== Bos taurus SCO1 – Protein SCO1 homolog, mitochondrial ==

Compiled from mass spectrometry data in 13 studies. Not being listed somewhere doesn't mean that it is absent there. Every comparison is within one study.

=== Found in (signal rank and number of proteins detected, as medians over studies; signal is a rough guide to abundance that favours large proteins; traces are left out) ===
- liver	no. 280 of 720 (1 study)
- sperm	no. 820 of 1700 (3 studies, 740 to 950)
- kidney	no. 1500 of 5200 (1 study)
- testis	no. 1500 of 4400 (1 study)
- myoblasts	no. 2000 of 4800 (1 study)
- rumen epithelium	no. 1700 of 3000 (1 study)
- granulosa cells	no. 2100 of 4100 (1 study)
- arcuate nucleus	no. 2600 of 4300 (1 study)
- anterior pituitary	no. 2500 of 3800 (1 study)

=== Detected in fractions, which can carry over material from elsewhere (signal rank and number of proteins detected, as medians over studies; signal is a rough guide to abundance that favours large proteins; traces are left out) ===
- heart, mitochondria	no. 460 of 3500 (1 study)

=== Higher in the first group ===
- pregnancy month >7 vs month 1-2, in corpus luteum of German Fleckvieh dairy cows: 1.6x (n=8)